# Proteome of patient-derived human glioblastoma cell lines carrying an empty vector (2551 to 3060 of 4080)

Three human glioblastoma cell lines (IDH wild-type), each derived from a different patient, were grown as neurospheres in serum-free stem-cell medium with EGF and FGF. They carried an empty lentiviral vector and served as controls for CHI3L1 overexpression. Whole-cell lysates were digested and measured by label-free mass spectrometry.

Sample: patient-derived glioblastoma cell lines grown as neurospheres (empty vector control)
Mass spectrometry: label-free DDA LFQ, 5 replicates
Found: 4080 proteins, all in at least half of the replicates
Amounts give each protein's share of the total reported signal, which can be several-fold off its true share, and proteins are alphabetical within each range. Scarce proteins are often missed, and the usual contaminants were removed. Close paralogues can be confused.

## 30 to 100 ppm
AAK1, AP2-associated protein kinase 1
ABHD16A, Phosphatidylserine lipase ABHD16A
ABHD6, Monoacylglycerol lipase ABHD6
ACACA, Acetyl-CoA carboxylase 1
ACAD8, Isobutyryl-CoA dehydrogenase, mitochondrial
ACAP2, Arf-GAP with coiled-coil, ANK repeat and PH domain-containing protein 2
ACBD3, Golgi resident protein GCP60
ACBD5, Acyl-CoA-binding domain-containing protein 5
ACOT9, Acyl-coenzyme A thioesterase 9, mitochondrial
ACSF3, Malonate--CoA ligase ACSF3, mitochondrial
ACSS2, Acetyl-coenzyme A synthetase, cytoplasmic
ADAM10, Disintegrin and metalloproteinase domain-containing protein 10
ADAM9, Disintegrin and metalloproteinase domain-containing protein 9
ADD3, Gamma-adducin
AGL, Glycogen debranching enzyme
AHCYL2, Adenosylhomocysteinase 3
AK6, Adenylate kinase isoenzyme 6
AKAP12, A-kinase anchor protein 12
AKAP8, A-kinase anchor protein 8
ALAD, Delta-aminolevulinic acid dehydratase
ALDH16A1, Aldehyde dehydrogenase family 16 member A1
ALDH4A1, Delta-1-pyrroline-5-carboxylate dehydrogenase, mitochondrial
ALKBH5, RNA demethylase ALKBH5
ANAPC5, Anaphase-promoting complex subunit 5
ANKHD1, Ankyrin repeat and KH domain-containing protein 1
ANLN, Anillin
AP1S1, AP-1 complex subunit sigma-1A
APIP, Methylthioribulose-1-phosphate dehydratase
APOOL, MICOS complex subunit MIC27
ARFGAP1, ADP-ribosylation factor GTPase-activating protein 1
ARFGAP3, ADP-ribosylation factor GTPase-activating protein 3
ARHGEF1, Rho guanine nucleotide exchange factor 1
ARHGEF18, Rho guanine nucleotide exchange factor 18
ARMC1, Armadillo repeat-containing protein 1
ASF1A, Histone chaperone ASF1A
ASMTL, Probable bifunctional dTTP/UTP pyrophosphatase/methyltransferase protein
ATAD1, Outer mitochondrial transmembrane helix translocase
ATP1A2, Sodium/potassium-transporting ATPase subunit alpha-2
ATP2B3, Plasma membrane calcium-transporting ATPase 3
ATP2C1, Calcium-transporting ATPase type 2C member 1
ATP6AP1, V-type proton ATPase subunit S1
ATPAF1, ATP synthase mitochondrial F1 complex assembly factor 1
ATRX, Transcriptional regulator ATRX
AUP1, Lipid droplet-regulating VLDL assembly factor AUP1
BACC1, BPTF-associated chromatin complex component 1
BAG3, BAG family molecular chaperone regulator 3
BAIAP2, BAR/IMD domain-containing adapter protein 2
BCKDHA, 2-oxoisovalerate dehydrogenase subunit alpha, mitochondrial
BDH2, Dehydrogenase/reductase SDR family member 6
BUD23, 18S rRNA (guanine-N(7))-methyltransferase
C2orf49, Ashwin
C4A, Complement C4-A
CADM4, Cell adhesion molecule 4
CBX8, Chromobox protein homolog 8
CCDC6, Coiled-coil domain-containing protein 6
CCDC90B, Coiled-coil domain-containing protein 90B, mitochondrial
CD2AP, CD2-associated protein
CDC40, Pre-mRNA-processing factor 17
CDC42BPB, Serine/threonine-protein kinase MRCK beta
CDC73, Parafibromin
CDK5, Cyclin-dependent kinase 5
CDK5RAP3, CDK5 regulatory subunit-associated protein 3
CDKN2AIP, CDKN2A-interacting protein
CETN2, Centrin-2
CFDP1, Craniofacial development protein 1
CHCHD6, MICOS complex subunit MIC25
CHD1, Chromodomain-helicase-DNA-binding protein 1
CHMP5, Charged multivesicular body protein 5
CIAO1, Probable cytosolic iron-sulfur protein assembly protein CIAO1
CLIP1, CAP-Gly domain-containing linker protein 1
CLNS1A, Methylosome subunit pICln
CLPTM1L, Lipid scramblase CLPTM1L
CMTR1, Cap-specific mRNA (nucleoside-2'-O-)-methyltransferase 1
CNPY4, Protein canopy homolog 4
CNTNAP1, Contactin-associated protein 1
COA1, Cytochrome c oxidase assembly factor 1 homolog
COA7, Cytochrome c oxidase assembly factor 7
COG4, Conserved oligomeric Golgi complex subunit 4
COG7, Conserved oligomeric Golgi complex subunit 7
COMMD2, COMM domain-containing protein 2
COPS7B, COP9 signalosome complex subunit 7b
CPS1, Carbamoyl-phosphate synthase [ammonia], mitochondrial
CPSF1, Cleavage and polyadenylation specificity factor subunit 1
CPSF4, Cleavage and polyadenylation specificity factor subunit 4
CRELD2, Protein disulfide isomerase CRELD2
CRNKL1, Crooked neck-like protein 1
CRYZL1, Quinone oxidoreductase-like protein 1
CSNK1A1/CSNK1A1L, Casein kinase I isoform alpha
CTR9, RNA polymerase-associated protein CTR9 homolog
CUX1, Homeobox protein cut-like 1
CWF19L1, CWF19-like protein 1
CYRIA, CYFIP-related Rac1 interactor A
DAG1, Dystroglycan 1
DCAF1, DDB1- and CUL4-associated factor 1
DCAKD, Dephospho-CoA kinase domain-containing protein
DCP1A, mRNA-decapping enzyme 1A
DDB2, DNA damage-binding protein 2
DDRGK1, DDRGK domain-containing protein 1
DDX41, Probable ATP-dependent RNA helicase DDX41
DDX47, Probable ATP-dependent RNA helicase DDX47
DDX56, Probable ATP-dependent RNA helicase DDX56
DEGS1, Sphingolipid delta(4)-desaturase DES1
DERA, Deoxyribose-phosphate aldolase
DHCR24, Delta(24)-sterol reductase
DHODH, Dihydroorotate dehydrogenase (quinone), mitochondrial
DHRS4, Dehydrogenase/reductase SDR family member 4
DHX29, ATP-dependent RNA helicase DHX29
DHX36, ATP-dependent DNA/RNA helicase DHX36
DIP2B, Disco-interacting protein 2 homolog B
DNAJC11, DnaJ homolog subfamily C member 11
DNAJC13, DnaJ homolog subfamily C member 13
DNAJC5, DnaJ homolog subfamily C member 5
DNM3, Dynamin-3
DNMT1, DNA (cytosine-5)-methyltransferase 1
EBNA1BP2, Probable rRNA-processing protein EBP2
ECSIT, Evolutionarily conserved signaling intermediate in Toll pathway, mitochondrial
EDC3, Enhancer of mRNA-decapping protein 3
EFNB1, Ephrin-B1
EIF4E2, Eukaryotic translation initiation factor 4E type 2
ELMOD2, ELMO domain-containing protein 2
EMC3, ER membrane protein complex subunit 3
EPS15, Epidermal growth factor receptor substrate 15
ERAP1, Endoplasmic reticulum aminopeptidase 1
ERLEC1, Endoplasmic reticulum lectin 1
ETFDH, Electron transfer flavoprotein-ubiquinone oxidoreductase, mitochondrial
EXOC1, Exocyst complex component 1
EXOC4, Exocyst complex component 4
EXOSC8, Exosome complex component RRP43
EXOSC9, Exosome complex component RRP45
FAF1, FAS-associated factor 1
FAM114A2, Protein FAM114A2
FAM120C, Constitutive coactivator of PPAR-gamma-like protein 2
FARP1, FERM, ARHGEF and pleckstrin domain-containing protein 1
FAT1, Protocadherin Fat 1
FBXL18, F-box/LRR-repeat protein 18
FBXO22, F-box only protein 22
FHL3, Four and a half LIM domains protein 3
FKBP14, Peptidyl-prolyl cis-trans isomerase FKBP14
FLAD1, FAD synthase
FLII, Protein flightless-1 homolog
FMNL2, Formin-like protein 2
FMR1, Fragile X messenger ribonucleoprotein 1
FN3K, Fructosamine-3-kinase
FNDC3A, Fibronectin type-III domain-containing protein 3A
FNTA, Protein farnesyltransferase/geranylgeranyltransferase type-1 subunit alpha
FRG1, Protein FRG1
FXR2, RNA-binding protein FXR2
GALM, Galactose mutarotase
GBF1, Golgi-specific brefeldin A-resistance guanine nucleotide exchange factor 1
GCA, Grancalcin
GCLM, Glutamate--cysteine ligase regulatory subunit
GEMIN5, Gem-associated protein 5
GHDC, GH3 domain-containing protein
GIGYF2, GRB10-interacting GYF protein 2
GIT1, ARF GTPase-activating protein GIT1
GM2A, Ganglioside GM2 activator
GMPPA, Mannose-1-phosphate guanylyltransferase regulatory subunit alpha
GOLGA2, Golgin subfamily A member 2
GOLGA3, Golgin subfamily A member 3
GOLM1, Golgi membrane protein 1
GPR89A/GPR89B, Golgi pH regulator A
GSTT2B/GSTT2, Glutathione S-transferase theta-2B
GSTZ1, Maleylacetoacetate isomerase
GTF3C2, General transcription factor 3C polypeptide 2
GTF3C3, General transcription factor 3C polypeptide 3
HBS1L, HBS1-like protein
HCCS, Holocytochrome c-type synthase
HDDC2, 5'-deoxynucleotidase HDDC2
HDHD2, Haloacid dehalogenase-like hydrolase domain-containing protein 2
HEATR5A, HEAT repeat-containing protein 5A
HERC4, Probable E3 ubiquitin-protein ligase HERC4
HRAS, GTPase HRas
HSD17B8, (3R)-3-hydroxyacyl-CoA dehydrogenase
HTRA2, Serine protease HTRA2, mitochondrial
IGBP1, Immunoglobulin-binding protein 1
IGFBP2, Insulin-like growth factor-binding protein 2
IGFBP5, Insulin-like growth factor-binding protein 5
IL1RAP, Interleukin-1 receptor accessory protein
INF2, Inverted formin-2
ING1, Inhibitor of growth protein 1
INIP, SOSS complex subunit C
INTS1, Integrator complex subunit 1
INTS14, Integrator complex subunit 14
INTS3, Integrator complex subunit 3
IPO11, Importin-11
IRF2BP1, Interferon regulatory factor 2-binding protein 1
IRS2, Insulin receptor substrate 2
ISY1, Pre-mRNA-splicing factor ISY1 homolog
ITCH, E3 ubiquitin-protein ligase Itchy homolog
KAT7, Histone acetyltransferase KAT7
KAT8, Histone acetyltransferase KAT8
KCTD12, BTB/POZ domain-containing protein KCTD12
KIF11, Kinesin-like protein KIF11
KIF3A, Kinesin-like protein KIF3A
KIF3B, Kinesin-like protein KIF3B
KLC4, Kinesin light chain 4
KRI1, Protein KRI1 homolog
LAMB2, Laminin subunit beta-2
LAMTOR4, Ragulator complex protein LAMTOR4
LAMTOR5, Ragulator complex protein LAMTOR5
LEO1, RNA polymerase-associated protein LEO1
LIG4, DNA ligase 4
LLGL1, Lethal(2) giant larvae protein homolog 1
LRRC20, Leucine-rich repeat-containing protein 20
LUC7L, Putative RNA-binding protein Luc7-like 1
MAD1L1, Mitotic spindle assembly checkpoint protein MAD1
MAPRE2, Microtubule-associated protein RP/EB family member 2
MAPRE3, Microtubule-associated protein RP/EB family member 3
MARCHF5, E3 ubiquitin-protein ligase MARCHF5
MATN2, Matrilin-2
MAZ, Myc-associated zinc finger protein
MBD1, Methyl-CpG-binding domain protein 1
MBD3, Methyl-CpG-binding domain protein 3
MCRIP1, Mapk-regulated corepressor-interacting protein 1
MDC1, Mediator of DNA damage checkpoint protein 1
MECR, Enoyl-[acyl-carrier-protein] reductase, mitochondrial
METTL16, RNA N(6)-adenosine-methyltransferase METTL16
METTL3, N(6)-adenosine-methyltransferase catalytic subunit METTL3
MFAP1, Microfibrillar-associated protein 1
MFF, Mitochondrial fission factor
MFGE8, Lactadherin
MFN2, Mitofusin-2
MGME1, Mitochondrial genome maintenance exonuclease 1
MGST3, Glutathione S-transferase 3, mitochondrial
MIA2, Melanoma inhibitory activity protein 2
MIA3, Transport and Golgi organization protein 1 homolog
MLF2, Myeloid leukemia factor 2
MLLT1, Protein ENL
MMS19, MMS19 nucleotide excision repair protein homolog
MOCS2, Molybdopterin synthase catalytic subunit
MORC3, MORC family CW-type zinc finger protein 3
MORF4L1, Mortality factor 4-like protein 1
MPDZ, Multiple PDZ domain protein
MPG, DNA-3-methyladenine glycosylase
MRE11, Double-strand break repair protein MRE11
MRPL16, Large ribosomal subunit protein uL16m
MRPL2, Large ribosomal subunit protein uL2m
MRPS10, Small ribosomal subunit protein uS10m
MRPS11, Small ribosomal subunit protein uS11m
MRPS15, Small ribosomal subunit protein uS15m
MRPS18A, Large ribosomal subunit protein mL66
MRPS23, Small ribosomal subunit protein mS23
MRPS25, Small ribosomal subunit protein mS25
MRPS28, Small ribosomal subunit protein bS1m
MRPS35, Small ribosomal subunit protein mS35
MSH2, DNA mismatch repair protein Msh2
MSH6, DNA mismatch repair protein Msh6
MTARC2, Mitochondrial amidoxime reducing component 2
MTCL3, Microtubule cross-linking factor 3
MTHFD1L, Monofunctional C1-tetrahydrofolate synthase, mitochondrial
MTHFD2, Bifunctional methylenetetrahydrofolate dehydrogenase/cyclohydrolase, mitochondrial
MTIF2, Translation initiation factor IF-2, mitochondrial
MTMR1, Phosphatidylinositol-3-phosphate phosphatase MTMR1
MTX3, Metaxin-3
MYBBP1A, Myb-binding protein 1A
NAGK, N-acetyl-D-glucosamine kinase
NAT14, Probable N-acetyltransferase 14
NBAS, NBAS subunit of NRZ tethering complex
NBN, Nibrin
NCAPG, Condensin complex subunit 3
NCAPH, Condensin complex subunit 2
NCDN, Neurochondrin
NCEH1, Neutral cholesterol ester hydrolase 1
NCK1, SH2/SH3 adapter protein NCK1
NDC1, Nucleoporin NDC1
NDE1, Nuclear distribution protein nudE homolog 1
NDUFA1, NADH dehydrogenase [ubiquinone] 1 alpha subcomplex subunit 1
NDUFB3, NADH dehydrogenase [ubiquinone] 1 beta subcomplex subunit 3
NDUFB5, NADH dehydrogenase [ubiquinone] 1 beta subcomplex subunit 5, mitochondrial
NDUFB6, NADH dehydrogenase [ubiquinone] 1 beta subcomplex subunit 6
NDUFB8, NADH dehydrogenase [ubiquinone] 1 beta subcomplex subunit 8, mitochondrial
NECAP1, Adaptin ear-binding coat-associated protein 1
NELFA, Negative elongation factor A
NELFCD, Negative elongation factor C/D
NEMF, Ribosome quality control complex subunit NEMF
NFYC, Nuclear transcription factor Y subunit gamma
NHP2, H/ACA ribonucleoprotein complex subunit 2
NIBAN2, Protein Niban 2
NIT1, Deaminated glutathione amidase
NMD3, 60S ribosomal export protein NMD3
NME3, Nucleoside diphosphate kinase 3
NOP10, H/ACA ribonucleoprotein complex subunit 3
NOP9, Nucleolar protein 9
NOS1AP, Carboxyl-terminal PDZ ligand of neuronal nitric oxide synthase protein
NPEPL1, Probable aminopeptidase NPEPL1
NPM3, Nucleoplasmin-3
NRDC, Nardilysin
NUBP2, Cytosolic Fe-S cluster assembly factor NUBP2
NUDCD1, NudC domain-containing protein 1
NUDT2, Bis(5'-nucleosyl)-tetraphosphatase [asymmetrical]
NUDT4/NUDT4B, Diphosphoinositol polyphosphate phosphohydrolase 2
NUP188, Nucleoporin NUP188
NUP210, Nuclear pore membrane glycoprotein 210
NUP214, Nuclear pore complex protein Nup214
NUP50, Nuclear pore complex protein Nup50
NUP62, Nuclear pore glycoprotein p62
NUP85, Nuclear pore complex protein Nup85
NXF1, Nuclear RNA export factor 1
ODR4, Protein odr-4 homolog
OGDHL, 2-oxoglutarate dehydrogenase-like, mitochondrial
OSBP2, Oxysterol-binding protein 2
OSBPL1A, Oxysterol-binding protein-related protein 1
OSGEP, tRNA N6-adenosine threonylcarbamoyltransferase
OTUD6B, Deubiquitinase OTUD6B
OXSM, 3-oxoacyl-[acyl-carrier-protein] synthase, mitochondrial
P3H1, Prolyl 3-hydroxylase 1
PAF1, RNA polymerase II-associated factor 1 homolog
PAXX, Protein PAXX
PBRM1, Protein polybromo-1
PBXIP1, Pre-B-cell leukemia transcription factor-interacting protein 1
PCID2, PCI domain-containing protein 2
PDCD4, Programmed cell death protein 4
PDPR, Pyruvate dehydrogenase phosphatase regulatory subunit, mitochondrial
PGP, Glycerol-3-phosphate phosphatase
PHC2, Polyhomeotic-like protein 2
PHF2, Lysine-specific demethylase PHF2
PHIP, PH-interacting protein
PI4KB, Phosphatidylinositol 4-kinase beta
PICALM, Phosphatidylinositol-binding clathrin assembly protein
PIGK, GPI-anchor transamidase
PIGU, GPI-anchor transamidase component PIGU
PIP4K2B, Phosphatidylinositol 5-phosphate 4-kinase type-2 beta
PIP4P1, Type 1 phosphatidylinositol 4,5-bisphosphate 4-phosphatase
PKN1, Serine/threonine-protein kinase N1
PLEKHA2, Pleckstrin homology domain-containing family A member 2
PLOD2, Procollagen-lysine,2-oxoglutarate 5-dioxygenase 2
PLXNA4, Plexin-A4
PNKP, Bifunctional polynucleotide phosphatase/kinase
PNMA2, Paraneoplastic antigen Ma2
POGLUT1, Protein O-glucosyltransferase 1
POGZ, Pogo transposable element with ZNF domain
POLDIP2, Polymerase delta-interacting protein 2
POLR1C, DNA-directed RNA polymerases I and III subunit RPAC1
POLR2I, DNA-directed RNA polymerase II subunit RPB9
PPID, Peptidyl-prolyl cis-trans isomerase D
PPIL4, Peptidyl-prolyl cis-trans isomerase-like 4
PPM1A, Protein phosphatase 1A
PPP1R9B, Neurabin-2
PPP2R5C, Serine/threonine-protein phosphatase 2A 56 kDa regulatory subunit gamma isoform
PRKAA1, 5'-AMP-activated protein kinase catalytic subunit alpha-1
PRKACB, cAMP-dependent protein kinase catalytic subunit beta
PRKCI, Protein kinase C iota type
PRMT3, Protein arginine N-methyltransferase 3
PRPS2, Ribose-phosphate pyrophosphokinase 2
PRRC2C, Protein PRRC2C
PSMG4, Proteasome assembly chaperone 4
PTK2, Focal adhesion kinase 1
PTPRA, Receptor-type tyrosine-protein phosphatase alpha
PTPRG, Receptor-type tyrosine-protein phosphatase gamma
PUS7, Pseudouridylate synthase 7 homolog
PXN, Paxillin
PYM1, Partner of Y14 and mago
QRICH1, Transcriptional regulator QRICH1
QSOX2, Sulfhydryl oxidase 2
RAB12, Ras-related protein Rab-12
RAB9A, Ras-related protein Rab-9A
RABGAP1, Rab GTPase-activating protein 1
RABGGTA, Geranylgeranyl transferase type-2 subunit alpha
RABGGTB, Geranylgeranyl transferase type-2 subunit beta
RABL6, Rab-like protein 6
RASA1, Ras GTPase-activating protein 1
RBM33, RNA-binding protein 33
RELA, Transcription factor p65
RELL1, RELT-like protein 1
RFC1, Replication factor C subunit 1
RFTN1, Raftlin
RFX2, DNA-binding protein RFX2
RHOT1, Mitochondrial Rho GTPase 1
RHOT2, Mitochondrial Rho GTPase 2
RIDA, 2-iminobutanoate/2-iminopropanoate deaminase
RIF1, Telomere-associated protein RIF1
RILPL1, RILP-like protein 1
RING1, E3 ubiquitin-protein ligase RING1
RMDN1, Regulator of microtubule dynamics protein 1
RNASEH2A, Ribonuclease H2 subunit A
RNF2, E3 ubiquitin-protein ligase RING2
RNF20, E3 ubiquitin-protein ligase BRE1A
RPAP3, RNA polymerase II-associated protein 3
RPS6KA1, Ribosomal protein S6 kinase alpha-1
RRAGB, Ras-related GTP-binding protein B
RRP12, RRP12-like protein
RRP1B, Ribosomal RNA processing protein 1 homolog B
RRP9, U3 small nucleolar RNA-interacting protein 2
RSRC2, Arginine/serine-rich coiled-coil protein 2
RTF1, RNA polymerase-associated protein RTF1 homolog
RTF2, Replication termination factor 2
RTN4IP1, NAD(P)H oxidoreductase RTN4IP1, mitochondrial
RUFY1, RUN and FYVE domain-containing protein 1
S100A10, Protein S100-A10
SAMHD1, Deoxynucleoside triphosphate triphosphohydrolase SAMHD1
SAP130, Histone deacetylase complex subunit SAP130
SAP30BP, SAP30-binding protein
SATB2, DNA-binding protein SATB2
SCD, Stearoyl-CoA desaturase
SCYL2, SCY1-like protein 2
SDHC, Succinate dehydrogenase cytochrome b560 subunit, mitochondrial
SEC11A, Signal peptidase complex catalytic subunit SEC11A
SEC24A, Protein transport protein Sec24A
SEC24D, Protein transport protein Sec24D
SELENOO, Protein adenylyltransferase SelO, mitochondrial
SEPTIN3, Neuronal-specific septin-3
SHMT1, Serine hydroxymethyltransferase, cytosolic
SHPK, Sedoheptulokinase
SHROOM2, Protein Shroom2
SKIC3, Superkiller complex protein 3
SLC12A9, Solute carrier family 12 member 9
SLC25A10, Mitochondrial dicarboxylate carrier
SLC44A2, Choline transporter-like protein 2
SLC7A1, High affinity cationic amino acid transporter 1
SLC7A5, Large neutral amino acids transporter small subunit 1
SMARCC1, SWI/SNF complex subunit SMARCC1
SNAP23, Synaptosomal-associated protein 23
SNX18, Sorting nexin-18
SORBS1, Sorbin and SH3 domain-containing protein 1
SPART, Spartin
SPEN, Msx2-interacting protein
SPRY4, Protein sprouty homolog 4
SRGAP2, SLIT-ROBO Rho GTPase-activating protein 2
SSBP2, Single-stranded DNA-binding protein 2
STK24, Serine/threonine-protein kinase 24
STUB1, E3 ubiquitin-protein ligase CHIP
STX5, Syntaxin-5
STXBP3, Syntaxin-binding protein 3
SUPT6H, Transcription elongation factor SPT6
SUPV3L1, ATP-dependent RNA helicase SUPV3L1, mitochondrial
SV2A, Synaptic vesicle glycoprotein 2A
SYAP1, Synapse-associated protein 1
SYF2, Pre-mRNA-splicing factor SYF2
SYNJ1, Synaptojanin-1
TAF6, Transcription initiation factor TFIID subunit 6
TAF7, Transcription initiation factor TFIID subunit 7
TAOK1, Serine/threonine-protein kinase TAO1
TAP1, Antigen peptide transporter 1
TAPBP, Tapasin
TBC1D15, TBC1 domain family member 15
TBC1D24, TBC1 domain family member 24
TBCE, Tubulin-specific chaperone E
TCEAL3/TCEAL6, Transcription elongation factor A protein-like 3
TCF25, Ribosome quality control complex subunit TCF25
TCOF1, Treacle protein
TEAD1, Transcriptional enhancer factor TEF-1
TERF2, Telomeric repeat-binding factor 2
TFCP2, Alpha-globin transcription factor CP2
TFIP11, Tuftelin-interacting protein 11
TGOLN2, Trans-Golgi network integral membrane protein 2
THNSL1, Threonine synthase-like 1
THOC5, THO complex subunit 5
TIMM29, Mitochondrial import inner membrane translocase subunit Tim29
TIMM9, Mitochondrial import inner membrane translocase subunit Tim9
TLE5, TLE family member 5
TMA16, Translation machinery-associated protein 16
TMEM106B, Transmembrane protein 106B
TMEM201, Transmembrane protein 201
TMEM256, Transmembrane protein 256
TMEM87A, Transmembrane protein 87A
TMSB4X, Thymosin beta-4
TOMM6, Mitochondrial import receptor subunit TOM6 homolog
TOR1AIP2, Torsin-1A-interacting protein 2
TP53I3, Quinone oxidoreductase PIG3
TPM1, Tropomyosin alpha-1 chain
TPRKB, EKC/KEOPS complex subunit TPRKB
TRAF6, TNF receptor-associated factor 6
TRAPPC5, Trafficking protein particle complex subunit 5
TREX1, Three-prime repair exonuclease 1
TRIO, Triple functional domain protein
TRMT6, tRNA (adenine(58)-N(1))-methyltransferase non-catalytic subunit TRM6
TRNT1, CCA tRNA nucleotidyltransferase 1, mitochondrial
TSC22D4, TSC22 domain family protein 4
TSPAN14, Tetraspanin-14
TSR1, Pre-rRNA-processing protein TSR1 homolog
TUBGCP2, Gamma-tubulin complex component 2
TUBGCP3, Gamma-tubulin complex component 3
TYMS, Thymidylate synthase
UBASH3B, Ubiquitin-associated and SH3 domain-containing protein B
UBE2A, Ubiquitin-conjugating enzyme E2 A
UBE2G2, Ubiquitin-conjugating enzyme E2 G2
UBE2S, Ubiquitin-conjugating enzyme E2 S
UBE2T, Ubiquitin-conjugating enzyme E2 T
UBE3A, Ubiquitin-protein ligase E3A
UBFD1, Ubiquitin domain-containing protein UBFD1
UBQLN4, Ubiquilin-4
UBXN4, UBX domain-containing protein 4
UBXN6, UBX domain-containing protein 6
USP4, Ubiquitin carboxyl-terminal hydrolase 4
VAC14, Protein VAC14 homolog
VAMP2, Vesicle-associated membrane protein 2
VAMP7, Vesicle-associated membrane protein 7
VAV2, Guanine nucleotide exchange factor VAV2
VIRMA, Protein virilizer homolog
VPS25, Vacuolar protein-sorting-associated protein 25
VPS35L, VPS35 endosomal protein-sorting factor-like
VPS37B, Vacuolar protein sorting-associated protein 37B
VWA8, von Willebrand factor A domain-containing protein 8
WASHC2A, WASH complex subunit 2A
WASHC4, WASH complex subunit 4
WDHD1, WD repeat and HMG-box DNA-binding protein 1
WDR12, Ribosome biogenesis protein WDR12
WDR33, pre-mRNA 3' end processing protein WDR33
WDR45B, WD repeat domain phosphoinositide-interacting protein 3
WIPI2, WD repeat domain phosphoinositide-interacting protein 2
XRCC4, DNA repair protein XRCC4
YBX3, Y-box-binding protein 3
YJU2, Splicing factor YJU2
YTHDC1, YTH domain-containing protein 1
ZC3H4, Zinc finger CCCH domain-containing protein 4
ZNF316, Zinc finger protein 316
ZNF346, Zinc finger protein 346
ZNF358, Zinc finger protein 358
ZNF460, Zinc finger protein 460
ZNF638, Zinc finger protein 638